## Protein changes in Zymomonas mobilis ZM4 after one hour of oxygen exposure

Zymomonas mobilis ZM4 cultures grown anaerobically in glucose minimal medium were transferred to air at mid-exponential phase. Proteins after 60 minutes of aerobic shaking were compared with the same cultures just before transfer. The SUF system builds iron–sulfur clusters under oxidative stress, and nitrogenase is an oxygen-labile enzyme.

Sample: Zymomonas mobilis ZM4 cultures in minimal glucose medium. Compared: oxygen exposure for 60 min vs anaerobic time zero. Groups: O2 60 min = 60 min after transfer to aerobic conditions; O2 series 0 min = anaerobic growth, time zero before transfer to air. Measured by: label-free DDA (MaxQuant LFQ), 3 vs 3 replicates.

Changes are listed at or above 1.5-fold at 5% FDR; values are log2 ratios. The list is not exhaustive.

Of 1577 proteins compared, 66 were higher and 35 lower in “O2 60 min” than in “O2 series 0 min”.

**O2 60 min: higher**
* ZMO1753 Oxidoreductase FAD/NAD(P)-binding domain protein [+3.8, 3/3 agree, q=1e-09]
* ZMO1732 Alkyl hydroperoxide reductase/ Thiol specific antioxidant/ Mal allergen [+2.6, 3/3 agree, q=3e-08]
* ZMO0678 Nitroreductase [+2.6, 3/3 agree, q=1e-06]
* ZMO1211 Pyridine nucleotide-disulfide oxidoreductase dimerization region [+2.1, 3/3 agree, q=4e-08]
* ZMO2009 DUF465 domain-containing protein [+2.0, 3/3 agree, q=0.0001]
* ZMO0085 Methyl-accepting chemotaxis sensory transducer [+2.0, 3/3 agree, q=1e-06]
* ZMO0256 D-lactate dehydrogenase (EC 1.1.1.28) [+1.9, 3/3 agree, q=2e-07]
* ZMO1603 Beta-lactamase hydrolase-like protein phosphatase-like domain-containing protein [+1.6, 3/3 agree, q=2e-05]
* ZMO1113 FAD-dependent pyridine nucleotide-disulfide oxidoreductase [+1.5, 3/3 agree, q=3e-07]
* ZMO1874 BolA family protein [+1.4, 3/3 agree, q=7e-06]
* ZMO1873 Glutaredoxin [+1.4, 3/3 agree, q=2e-06]
* ZMO0443 Ribonucleoside-diphosphate reductase subunit beta (EC 1.17.4.1) [+1.4, 3/3 agree, q=3e-06]
* ZMO0754 Sterol-binding domain protein [+1.3, 3/3 agree, q=5e-05]
* ZMO0426 SufBD protein [+1.2, 3/3 agree, q=2e-06]
* ZMO0422 Transcriptional regulator, BadM/Rrf2 family [+1.2, 3/3 agree, q=6e-05]
* ZMO1060 Superoxide dismutase (EC 1.15.1.1) [+1.2, 3/3 agree, q=7e-05]
* leuA 2-isopropylmalate synthase (EC 2.3.3.13) (Alpha-IPM synthase) (Alpha-isopropylmalate synthase) [+1.2, 3/3 agree, q=5e-06]
* ZMO0425 FeS assembly ATPase SufC [+1.2, 3/3 agree, q=1e-05]
* ZMO0753 Glutaredoxin 3 [+1.2, 3/3 agree, q=8e-06]
* ZMO0429 Iron-sulfur cluster assembly accessory protein [+1.1, 3/3 agree, q=8e-06]
* ZMO1402 Iron-sulfur cluster assembly accessory protein [+1.1, 3/3 agree, q=0.007]
* ZMO0638 Uncharacterized protein [+1.1, 3/3 agree, q=8e-05]
* ZMO1872 DUF4230 domain-containing protein [+1.1, 3/3 agree, q=2e-05]
* ZMO0427 Cysteine desulfurase (EC 2.8.1.7) [+1.1, 3/3 agree, q=3e-07]
* ZMO0423 FeS assembly protein SufB [+1.1, 3/3 agree, q=4e-06]
* hpf Ribosome hibernation promoting factor (HPF) [+1.0, 3/3 agree, q=8e-06]
* ZMO0036 DUF1491 family protein [+1.0, 3/3 agree, q=7e-05]
* ZMO1754 Aldehyde Dehydrogenase [+1.0, 3/3 agree, q=5e-07]
* ZMO1495 ATP/cobalamin adenosyltransferase [+1.0, 3/3 agree, q=0.0001]
* ZMO1861 2-nitropropane dioxygenase NPD [+1.0, 3/3 agree, q=2e-06]
* ZMO1470 Transglycosylase domain protein [+1.0, 3/3 agree, q=0.003]
* ddh 2-hydroxyacid dehydrogenase homolog [+0.9, 3/3 agree, q=5e-05]
* ZMO1097 Thioredoxin [+0.9, 3/3 agree, q=7e-06]
* ZMO0740 CsbD family protein [+0.9, 3/3 agree, q=2e-05]
* ZMO0405 ATP-dependent Clp protease, ATP-binding subunit clpA [+0.9, 3/3 agree, q=1e-06]
* ZMO0174 SnoaL [+0.9, 3/3 agree, q=2e-05]
* ZMO1007 Uncharacterized protein [+0.9, 3/3 agree, q=9e-05]
* ZMO0428 FeS assembly SUF system protein [+0.8, 3/3 agree, q=0.002]
* ZMO1043 LemA family protein [+0.8, 3/3 agree, q=0.0004]
* ZMO1561 Short-chain dehydrogenase/reductase SDR [+0.8, 3/3 agree, q=4e-05]
* ZMO0037 Putative PTS IIA-like nitrogen-regulatory protein PtsN [+0.8, 3/3 agree, q=0.002]
* ZMO1039 Ribonucleoside-diphosphate reductase (EC 1.17.4.1) [+0.8, 3/3 agree, q=0.0001]
* ZMO1787 Uncharacterized protein [+0.8, 3/3 agree, q=0.02]
* ZMO1979 Cobyrinic acid ac-diamide synthase [+0.8, 3/3 agree, q=0.0002]
* ZMO0286 26 kDa periplasmic immunogenic protein [+0.7, 3/3 agree, q=0.0001]
* ZMO1875 Aldolase [+0.7, 3/3 agree, q=7e-05]
* ZMO0674 Cupin domain-containing protein [+0.7, 3/3 agree, q=0.003]
* ZMO0631 Sigma54 specific transcriptional regulator, Fis family [+0.7, 3/3 agree, q=0.0002]
* ZMO1776 Aminopeptidase (EC 3.4.11.-) [+0.7, 3/3 agree, q=3e-06]
* lipA Lipoyl synthase [+0.7, 3/3 agree, q=7e-05]
* ZMO1386 5-bromo-4-chloroindolyl phosphate hydrolysis protein [+0.7, 3/3 agree, q=0.0001]
* ZMO0215 5-formyltetrahydrofolate cyclo-ligase (EC 6.3.3.2) [+0.7, 3/3 agree, q=2e-05]
* msrA Peptide methionine sulfoxide reductase MsrA [+0.7, 3/3 agree, q=0.0004]
* ZMO1648 Uracil-DNA glycosylase superfamily [+0.7, 3/3 agree, q=0.001]
* ZMO1131 Cyclase/dehydrase [+0.7, 3/3 agree, q=0.0009]
* ZMO1587 Uncharacterized protein [+0.7, 3/3 agree, q=0.0006]
* ZMO0901 Phage protein [+0.7, 3/3 agree, q=0.03]
* ZMO1840 Isochorismatase hydrolase [+0.7, 3/3 agree, q=0.02]
* rpoH RNA polymerase sigma factor RpoH [+0.7, 3/3 agree, q=0.0001]
* ZMO1700 Uncharacterized protein [+0.7, 3/3 agree, q=0.005]
* ZMO0084 CheX protein [+0.6, 3/3 agree, q=0.002]
* ZMO1705 Thioredoxin domain protein [+0.6, 3/3 agree, q=6e-05]
* ZMO1136 Cytochrome-c peroxidase (EC 1.11.1.5) [+0.6, 3/3 agree, q=6e-05]
* ZMO0231 Uncharacterized protein [+0.6, 3/3 agree, q=0.002]
* ZMO0693 OsmC family protein [+0.6, 3/3 agree, q=2e-05]
* ZMO1563 Salt-induced outer membrane protein [+0.6, 3/3 agree, q=0.002]

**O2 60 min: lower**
* ZMO0033 UPF0260 protein ZMO0033 [-3.2, 3/3 agree, q=3e-07]
* ZMO1827 Nitrogenase molybdenum-iron cofactor biosynthesis protein NifN (EC 1.18.6.1) [-2.9, 3/3 agree, q=0.003]
* ZMO1824 Nitrogenase protein alpha chain (EC 1.18.6.1) [-2.8, 3/3 agree, q=1e-06]
* ZMO1825 Nitrogenase molybdenum-iron protein beta chain (EC 1.18.6.1) [-2.3, 3/3 agree, q=1e-06]
* ZMO1826 Nitrogenase MoFe cofactor biosynthesis protein NifE (EC 1.18.6.1) [-2.1, 3/3 agree, q=0.0001]
* ZMO0208 GCN5-related N-acetyltransferase [-1.5, 3/3 agree, q=4e-06]
* nifH Nitrogenase iron protein [-1.5, 3/3 agree, q=2e-05]
* ZMO0069 Major tail tube protein [-1.5, 3/3 agree, q=0.0001]
* ZMO1817 Nitrogenase cofactor biosynthesis protein NifB [-1.3, 3/3 agree, q=0.0008]
* ZMO1818 4Fe-4S ferredoxin iron-sulfur binding domain protein [-1.2, 3/3 agree, q=6e-05]
* ZMO0681 CRISPR-associated helicase Cas3 family [-1.2, 3/3 agree, q=9e-05]
* rpsU Small ribosomal subunit protein bS21 [-1.1, 3/3 agree, q=0.04]
* ZMO1020 Orn/DAP/Arg decarboxylase 2 [-1.1, 3/3 agree, q=0.0002]
* ZMO0548 Signal transduction histidine kinase [-1.0, 3/3 agree, q=7e-06]
* ZMO0744 Transporter [-1.0, 2/2 agree, q=0.04]
* ZMO0469 Uncharacterized protein [-0.9, 3/3 agree, q=6e-05]
* ZMO1816 Transcriptional regulator, NifA, Fis Family [-0.9, 3/3 agree, q=2e-05]
* ZMO1925 Peptidase U32 [-0.9, 3/3 agree, q=3e-06]
* ZMO1026 Uncharacterized protein [-0.8, 3/3 agree, q=0.004]
* ZMO1842 FAD:protein FMN transferase (EC 2.7.1.180) (Flavin transferase) [-0.8, 3/3 agree, q=0.0001]
* ZMO1317 Thymidylate kinase [-0.8, 3/3 agree, q=0.0004]
* ZMO1570 Formate acetyltransferase (EC 2.3.1.54) [-0.8, 3/3 agree, q=5e-06]
* folE GTP cyclohydrolase 1 (EC 3.5.4.16) (GTP cyclohydrolase I) (GTP-CH-I) [-0.7, 3/3 agree, q=0.008]
* ZMO1924 Peptidase U32 [-0.7, 3/3 agree, q=2e-05]
* ZMO0448 Cell wall hydrolase SleB [-0.7, 3/3 agree, q=0.005]
* ZMO0747 DUF3617 family protein [-0.7, 3/3 agree, q=0.03]
* ZMO0795 TonB-dependent receptor plug [-0.7, 3/3 agree, q=0.003]
* ZMO0824 Uncharacterized protein [-0.7, 3/3 agree, q=0.005]
* ZMO1860 VIT family protein [-0.7, 3/3 agree, q=0.005]
* ZMO1027 Anaerobic ribonucleoside-triphosphate reductase activating protein [-0.7, 3/3 agree, q=0.0009]
* ZMO1417 DEAD/DEAH box helicase domain protein [-0.6, 3/3 agree, q=3e-05]
* ZMO1403 Peptidase M23 [-0.6, 3/3 agree, q=0.01]
* ZMO1116 Glutamate synthase, small subunit [-0.6, 3/3 agree, q=8e-05]
* ZMO0591 NifU-like involved in Fe-S cluster formation [-0.6, 3/3 agree, q=0.002]
* ZMO1426 DNA repair protein RadC [-0.6, 3/3 agree, q=0.004]

Much of the SUF iron–sulfur assembly machinery is increased: SufB, SufBD, SufC, cysteine desulfurase and accessory proteins. Alkyl hydroperoxide reductase, superoxide dismutase and glutaredoxins are increased alongside them. The nitrogenase MoFe and Fe proteins, NifB, NifE and the NifA-family regulator fall. Over the same hour, cultures kept anaerobic show a small share of the change, so growth phase contributes a little.